Slc39a10 Zinc transporter ZIP10 in Mus musculus

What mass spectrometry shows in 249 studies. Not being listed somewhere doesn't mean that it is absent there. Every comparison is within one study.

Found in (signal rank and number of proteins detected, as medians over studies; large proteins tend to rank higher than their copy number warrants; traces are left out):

primary neurons; rank 600 of 9200 (1 study)
blood myeloid cells; rank 490 of 6000 (1 study)
spermatocytes; rank 600 of 7000 (1 study)
cultured hippocampal neurons; rank 970 of 4400 (1 study)
Hoxb8 progenitor cells; rank 1100 of 4800 (1 study)
lung fibroblasts; rank 1400 of 7100 (1 study)
quadriceps muscle; rank 1000 of 4000 (1 study)
spermatogonia; rank 1600 of 7300 (1 study)
round spermatids; rank 1500 of 7000 (1 study)
mixed forebrain culture; rank 1100 of 3300 (1 study)
cerebrospinal fluid; rank 920 of 1900 (3 studies, 890 to 1200)
embryo head; rank 1800 of 7400 (1 study)
nucleus accumbens; rank 1600 of 5400 (1 study)
prefrontal cortex; rank 1600 of 5600 (4 studies, 1400 to 2300)
thalamus; rank 2100 of 8800 (1 study)
blood plasma; rank 1100 of 2400 (1 study)
cerebral microvessels; rank 1100 of 2300 (1 study)
striatum; rank 1900 of 6100 (6 studies, 1700 to 2900)
Th17 cells; rank 2100 of 6000 (1 study)
LLC cells; rank 2000 of 5500 (1 study)
hippocampal neurons; rank 2300 of 7300 (2 studies, 2000 to 2600)
cerebral cortex; rank 2100 of 5600 (12 studies, middle half 1800 to 2300)
podocytes; rank 2400 of 7400 (1 study)
lung tumor-derived cells; rank 1200 of 1800 (1 study)
Hoxb8-derived macrophages; rank 2100 of 5100 (2 studies, 1100 to 3100)
hepatoma cells; rank 2700 of 8600 (1 study)
hypothalamus; rank 2400 of 6300 (5 studies, 1600 to 2800)
brain; rank 2200 of 5400 (39 studies, middle half 1700 to 2400)
cortex; rank 2200 of 5400 (2 studies, 1900 to 2600)
cortical neurons; rank 2400 of 5800 (6 studies, 1600 to 3800)
Neuro-2a cells; rank 2800 of 7200 (2 studies, 1900 to 3600)
frontal cortex; rank 2400 of 5400 (2 studies, 2300 to 2600)
ventral tegmental area; rank 1900 of 3200 (1 study)
corpus callosum; rank 2400 of 5100 (2 studies, 2300 to 2500)
hippocampus; rank 2400 of 4900 (29 studies, middle half 1900 to 2700)
immortalized bone marrow-derived macrophages; rank 2400 of 5100 (1 study)
neocortex; rank 2400 of 5100 (1 study)
Ba/F3 cells; rank 2500 of 5300 (2 studies, 2300 to 2600)
LM3 cells; rank 2600 of 5800 (1 study)
head; rank 2600 of 5800 (1 study)
cortico-hippocampal neurons; rank 2100 of 3800 (1 study)
primary myoblasts; rank 2300 of 4100 (1 study)
gastruloids; rank 2600 of 5500 (1 study)
spinal cord stem cell cultures; rank 3100 of 7700 (1 study)
KP-1 cells; rank 2100 of 3600 (1 study)
MII oocytes; rank 2600 of 5200 (2 studies, 2500 to 2600)
mIMCD-3 cells; rank 2500 of 4700 (1 study)
neural stem cells; rank 2800 of 6200 (2 studies, 2400 to 3300)
brain endothelial cells; rank 2800 of 5800 (2 studies, 2000 to 3500)
embryonic stem cells; rank 2800 of 5200 (11 studies, middle half 2100 to 3600)
late 1-cell embryo; rank 2800 of 5200 (2 studies, 2500 to 3100)
hippocampal CA pyramidal cell layer; rank 2400 of 3800 (1 study)
forearm bone; rank 3100 of 6400 (1 study)
cerebellum; rank 3000 of 6000 (7 studies, 2100 to 4400)
N9 microglia; rank 3100 of 6300 (1 study)
embryonic cerebral cortex; rank 3100 of 6200 (2 studies, 2600 to 3600)
somites; rank 3500 of 7500 (1 study)
KPK cells; rank 2400 of 3700 (1 study)
astrocytes; rank 3300 of 6400 (2 studies, 2900 to 3700)
GT1-7 cells; rank 2500 of 3700 (1 study)
posterior presomitic mesoderm; rank 3600 of 7400 (1 study)
glomeruli; rank 4200 of 9700 (1 study)
forebrain; rank 3700 of 7600 (1 study)
Th2 cells; rank 3600 of 7200 (1 study)
circle of Willis; rank 2700 of 4000 (1 study)
embryo; rank 3200 of 5400 (2 studies, 3000 to 3400)
CD8+ T cells; rank 3600 of 6700 (4 studies, 420 to 4800)
anterior presomitic mesoderm; rank 3800 of 7500 (1 study)
IMG microglial cells; rank 3900 of 7700 (2 studies, 3500 to 4300)
kidney glomerulus; rank 4200 of 8800 (1 study)
tenocytes; rank 3500 of 6200 (1 study)
B16 cells; rank 3400 of 5600 (1 study)
cortical astrocytes; rank 3700 of 6500 (1 study)
fibroblasts; rank 4000 of 7900 (1 study)
blood progenitor cells; rank 4100 of 8300 (1 study)
colon epithelial cells; rank 3200 of 4700 (1 study)
NIH-3T3 cells; rank 4000 of 6800 (2 studies, 3600 to 4500)
glomerulus; rank 4200 of 7400 (2 studies, 4000 to 4400)
lymph node T cells; rank 4100 of 7000 (1 study)
B cells; rank 4300 of 7500 (1 study)
NSC-34 cells; rank 4000 of 6300 (1 study)
embryonic fibroblasts; rank 4200 of 6800 (6 studies, 3300 to 4700)
retina; rank 4000 of 5800 (3 studies, 660 to 4700)
lung; rank 4900 of 8400 (5 studies, 3000 to 5600)
pancreatic cancer cells; rank 4500 of 7100 (1 study)
ovary; rank 4800 of 7900 (1 study)
MutuDC cells; rank 4400 of 6400 (1 study)
BV-2 cells; rank 4900 of 8100 (1 study)
bone marrow-derived macrophages; rank 4800 of 7800 (3 studies, 4300 to 4900)
liver; rank 5700 of 11000 (1 study)
ML-1 cells; rank 4800 of 7100 (1 study)
kidney; rank 5800 of 11000 (1 study)
testis; rank 4800 of 7200 (3 studies, 3900 to 5100)
pluripotent stem cells; rank 4900 of 7000 (1 study)
dorsal root ganglion; rank 5700 of 8800 (2 studies, 4700 to 6600)

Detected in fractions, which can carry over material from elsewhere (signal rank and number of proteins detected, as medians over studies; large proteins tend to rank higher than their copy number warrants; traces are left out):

8661 pancreatic cancer cells, culture medium; rank 180 of 2600 (1 study)
M1 myeloid leukemia cells, cell surface; rank 120 of 800 (1 study)
embryonic stem cells, cell surface; rank 250 of 1000 (1 study)
T-cell blasts, T-cell immunological synaptosomes; rank 540 of 3300 (1 study)
dermal microvascular endothelial cells, extracellular vesicles; rank 570 of 3300 (1 study)
E0771 LM2 cells, plasma membrane; rank 600 of 3300 (1 study)
pancreatic cancer cells, culture medium; rank 590 of 2800 (1 study)
cortical neuron neurites, neurites; rank 840 of 4500 (1 study)
T-cell blasts, exosomes; rank 780 of 3500 (1 study)
striatum, synaptosomes; rank 1300 of 7800 (1 study)
9091 pancreatic cancer cells, culture medium; rank 790 of 2700 (1 study)
cerebral cortex, synaptoneurosomes; rank 1500 of 8600 (1 study)
cerebral cortex, synaptosomes; rank 1400 of 6400 (2 studies, 1300 to 1400)
MH-S cells, extracellular vesicles; rank 1100 of 4300 (1 study)
brain microvessels, microvascular fragments; rank 1600 of 9100 (1 study)
hippocampus, synaptosomes; rank 1500 of 6600 (2 studies, 1200 to 1900)
cortical neuron soma, soma; rank 1500 of 5800 (1 study)

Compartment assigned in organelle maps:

plasma membrane; cortical neurons, primary neurons, E14TG2a cells

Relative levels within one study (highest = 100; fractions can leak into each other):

brain 100, kidney 15, liver 9
late 1-cell embryo 100, MII oocytes 92, late 2-cell embryo 85, 4-cell embryo 58, down to blastocyst 18
brain 100, liver 35, kidney 34
brain 100, lung 29
dorsal spinal cord 100, dorsal root ganglion 57, sciatic nerve 39
fractions of neural stem cells: nucleus 100, whole 61, cytosol 43
frontal cortex 100, tectum 92, hippocampus 87, striatum 76, down to cerebellum 37
fractions of 4T1 cells: small extracellular vesicles 100, 2800 g pellet 48, large extracellular vesicles 46, motile vesicles 38, down to blebbisomes 12

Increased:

activated vs naive [primary B cells from mouse lymph nodes]: 2.3× (n=3)
T-cadherin siRNA vs control siRNA [C2C12 mouse myotubes]: 1.7× (n=4)
CD3/CD28 activation for 24 h vs non-stimulated, empty vector [primary CD4+ T cells from mice transduced with an empty vector]: 1.6× (n=4)
CD3/CD28 activation for 48 h vs non-stimulated, empty vector [primary CD4+ T cells from mice transduced with an empty vector]: 2.2× (n=4)
CD3/CD28 stimulation for 48 h vs not stimulated, Foxk1 knockout [CD8+ T cells from wild-type mice]: 2× (n=4)
CRM12 C. rodentium-attached cells (6 dpi) vs uninfected [EpCAM+ colonic epithelial cells sorted from distal colon of C57BL/6 mice]: 1.4× (n=3)
CYLD-deficient vs wild-type, day 4 of reprogramming [mouse embryonic fibroblasts and early iPSC colonies during reprogramming with Yamanaka factors]: 1.8× (n=3)
Dmxl1 and Dmxl2 double knockout vs control sgRNA [conditioned Opti-MEM medium (secretome) of doxycycline-induced Cas9 mouse embryonic fibroblasts]: quantified only in Dmxl1/2 DKO (n=5)
48 h of epiblast-like cell induction vs untreated [mouse embryonic stem cells (E14TG2a) differentiated towards epiblast-like cells]: 1.8× (n=4)
72 h of epiblast-like cell induction vs untreated [mouse embryonic stem cells (E14TG2a) differentiated towards epiblast-like cells]: 1.6× (n=4)
48 h vs 0 h [mouse embryonic stem cell-derived gastruloids]: 2.3× (n=3)
72 h vs 0 h [mouse embryonic stem cell-derived gastruloids]: 1.8× (n=3)
96 h vs 0 h [mouse embryonic stem cell-derived gastruloids]: 2× (n=3)
120 h vs 0 h [mouse embryonic stem cell-derived gastruloids]: 2× (n=3)
type 2 diabetes (DMSO vehicle) vs healthy control [hippocampus of adult mice]: 1.9× (n=4)
osmotic stress (sucrose 450 mosm/L, 24 h) vs control medium, both mock transfected [mouse embryonic fibroblast (MEF) cells]: 4.1× (n=5)
osmotic stress (sucrose 450 mosm/L, 24 h) vs control medium, both Bpgm knockdown [mouse embryonic fibroblast (MEF) cells]: 1.7× (n=5)
postnatal day 15 vs day 10 [oocytes isolated from mouse ovaries]: quantified only in P15 (n=6)
DMXAA (4 h) vs DMSO [serum-free conditioned medium of mouse RAW264.7 macrophage cells]: 1.6× (n=3)
Pkp2 conditional knockout vs control [right ventricle of mice]: 1.4× (n=5)
round spermatids vs late diplotene spermatocytes [sorted male germ cells from mouse testis]: 2.4× (n=3)

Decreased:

8-cell embryo vs 4-cell embryo [mouse oocytes and preimplantation embryos]: 1.5× (n=3)
trametinib plus nintedanib (3 days) vs untreated [secreted proteins in concentrated culture supernatant of mouse 9091 pancreatic cancer cells]: 5.1× (n=3)
trametinib plus nintedanib (7 days) vs untreated [secreted proteins in concentrated culture supernatant of mouse 9091 pancreatic cancer cells]: 3.8× (n=3)
Myc knockout vs control [splenic follicular B cells from mice, sorted and activated in culture with anti-IgM and IL-4 for 24 h]: quantified only in Control (n=3)
Compound 27 Elovl1 inhibitor (5 days) vs vehicle [cytoplasmic fraction of bone marrow cells from INR leukemic mice co-cultured with bone marrow endothelial cells]: 1.5× (n=3)
Compound 27 Elovl1 inhibitor (7 days) vs vehicle [membrane fraction of bone marrow cells from INR leukemic mice co-cultured with bone marrow endothelial cells]: 1.5× (n=3)
LPS (10 ng/ml, 24 h) vs untreated [bone marrow-derived macrophages differentiated in vitro with M-CSF from C57BL/6J mice]: 2.3× (n=4)
aged vs postnatal day 25 [brain of mice]: 2.2× (n=3)
FOXK1 overexpression vs empty vector, both activated with CD3/CD28 for 48 h [primary CD4+ T cells from mice transduced with a Foxk1 vector vs primary CD4+ T cells from mice transduced with an empty vector]: 1.6× (n=4)
Usp30 knockout vs wild type, both restimulated with anti-CD3 for 4.5 h [in vitro activated cytotoxic T lymphocytes from mouse, maintained in IL-2]: 1.5× (n=4)
Usp30 knockout vs wild type, both restimulated with anti-CD3 for 4.5 h plus cycloheximide [in vitro activated cytotoxic T lymphocytes from mouse, maintained in IL-2]: 1.8× (n=4)
6-AN/Cys@ZIF-8 (24 h) vs untreated [mouse Hepa1-6 hepatoma cells]: 2.9× (n=4)
day 4 neutrophils vs day 0 progenitors, control cells [neutrophils differentiated from mouse Hoxb8 cells for 4 days vs mouse Hoxb8 cell-derived progenitors, before differentiation]: quantified only in d0 control (n=3)
LPS (24 h) vs untreated, in wild type cells [immortalized adult-derived mouse microglial (IMG) cells]: 2.2× (n=3)
LPS (24 h) vs untreated, in Kdm5b knockout cells [immortalized adult-derived mouse microglial (IMG) cells]: 1.8× (n=3)
4 weeks vs 1 week of age [kidney of C57BL/6J mice]: 2.1× (n=10)
poly(I:C) (10 µg/ml, 24 h) vs untrained [macrophages differentiated in culture from mouse Hoxb8 progenitors with M-CSF]: 1.7× (n=4)
IgE and IL-33 vs untreated [cultured primary mouse mast cells]: 1.5× (n=4)
4F mini-oocytes (day 21) vs in vivo fully grown oocytes [oocyte-like cells (mini-oocytes) induced in culture from mouse embryonic stem cells vs fully grown oocytes collected from ovaries of mice]: quantified only in In vivo oocytes (n=3)
CpG vs mock [MutuDC dendritic cell line from mouse]: 2.3× (n=3)
BB94 vs DMSO [conditioned medium of cultured pancreatic cancer cells derived from KPCP mouse tumors]: 6.3× (n=3)
LPS vs untreated, in ROSA control knockout cells [RAW264.7-Dox-Cas9 mouse macrophage cells with Cas9 induced by doxycycline]: 1.7× (n=3)
imiquimod with vehicle gel vs vehicle gel only [back skin of adult mice]: 2.3× (n=6)
NHWD870 (4 mg/kg, 3 weeks) vs untreated [testis of six-week-old male C57 mice]: 1.4× (n=3)

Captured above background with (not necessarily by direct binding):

FZD4-BioID pull-down vs GFP-BioID pull-down [streptavidin pull-downs of V5-FZD4-BioID from mouse bEnd.3 brain endothelial cells vs streptavidin pull-downs of GFP-BioID from mouse bEnd.3 brain endothelial cells]: 7.1× (n=2)
anti-IgLON5 antibody-induced IgLON5 cluster proximity labeling vs control IgG labeling [primary hippocampal neurons from wild-type neonatal mice cultured to DIV12, biotinylated by antibody-guided proximity labeling]: 3.5× (n=4)
RHOT1/RHOT2 pull-down vs GFP alone [anti-His pull-downs of His-RHOT1 and His-RHOT2 from mouse left ventricle lysate vs anti-His pull-downs of His-GFP from mouse left ventricle lysate]: quantified only in RHOT1/2 bait (n=3)

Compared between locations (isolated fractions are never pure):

MoVes vs small EVs [extracellular vesicles from mouse 4T1 breast cancer cells]: 2.3× lower (n=3)
isolated brain endothelial cells vs full brain tissue [Mus musculus]: 5.4× lower (n=4)
cerebellum vs frontal cortex [Mus musculus]: 2.8× lower (n=8)
dorsal spinal cord vs dorsal root ganglia [Mus musculus]: 1.7× higher (n=6)
kidney vs brain [Mus musculus]: 6.8× lower (n=2)
kidney vs brain [Mus musculus]: 3× lower (n=2)
liver vs brain [Mus musculus]: 12× lower (n=2)
liver vs brain [Mus musculus]: 2.9× lower (n=2)
nucleus vs whole cell input [mouse neural stem cells]: 1.6× higher (n=4)
nucleus vs cytosol [mouse neural stem cells]: 2.3× higher (n=4)
TIS vs parental cell lysate [Mus musculus T-cell blasts]: 140× higher (n=3)
exosomes vs parental cell lysate [Mus musculus T-cell blasts]: 66× higher (n=3)
TIS vs parental cell lysate [Mus musculus T-cell blasts]: quantified only in CD8 TIS (n=3)
exosomes vs parental cell lysate [Mus musculus T-cell blasts]: quantified only in CD8 exosomes (n=3)

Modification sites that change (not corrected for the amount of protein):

S541 phosphorylation (Q6P5F6): 32 °C vs 37 °C, both in 350 mOsm/l medium [quiescent primary lung fibroblasts from mice, grown to confluence in culture]: 2.4× lower (n=2)
S593 phosphorylation (Q6P5F6): JAK2 V617F vs wild-type JAK2, both untreated [mouse Ba/F3 pro-B cells expressing JAK2]: 3.3× higher (n=4)
S593 phosphorylation (Q6P5F6): Ybx1 shRNA knockdown vs non-targeting shRNA [mouse Ba/F3 pro-B cells expressing JAK2 V617F]: 1.6× lower (n=4)
S593 phosphorylation (Q6P5F6): 72 h of epiblast-like cell induction vs untreated [mouse embryonic stem cells (E14TG2a) differentiated towards epiblast-like cells]: 3.4× higher (n=4)
T538 phosphorylation (Q6P5F6): high KCl (56 mM, 5 min) vs low KCl (5.6 mM, 5 min) [cultured hippocampal neurons from mouse embryos (DIV21)]: 2.1× higher (n=4)